Small molecules in roasted broiler chicken (Gallus gallus) by LC-MS/MS

Roasted, broiled or baked broiler chicken, with the cut and whether skin was included unspecified, was extracted with ethanol and analysed by reversed-phase liquid chromatography with tandem mass spectrometry in positive ion mode. Compounds were named by matching fragment spectra against public libraries, so only well-ionising molecules with reference spectra appear.

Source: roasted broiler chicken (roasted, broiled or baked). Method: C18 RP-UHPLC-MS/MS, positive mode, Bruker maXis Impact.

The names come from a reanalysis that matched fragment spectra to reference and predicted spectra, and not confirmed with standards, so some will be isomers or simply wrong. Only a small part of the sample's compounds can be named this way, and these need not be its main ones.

- Anserine
- Carnosine
- Creatine
- Tryptophan
- Tyrosine
- Tyrosyl-proline

Anserine and carnosine are histidine dipeptides found at high levels in poultry muscle, and creatine is the muscle energy-buffering metabolite. Cooking may have altered or degraded some small molecules relative to raw meat.